Trifunctional enzyme subunit beta, mitochondrial (ECHB), Salmo salar

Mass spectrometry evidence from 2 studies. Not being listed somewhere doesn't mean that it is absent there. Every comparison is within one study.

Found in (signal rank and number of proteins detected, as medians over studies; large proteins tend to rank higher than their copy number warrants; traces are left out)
* medulla oblongata  no. 180 of 9100 (1 study)
* telencephalon  no. 200 of 9700 (1 study)
* optic tectum  no. 220 of 9400 (1 study)
* cerebellum  no. 360 of 9300 (1 study)
* pituitary gland  no. 390 of 9400 (1 study)
* foodcrust  no. 110 of 190 (1 study)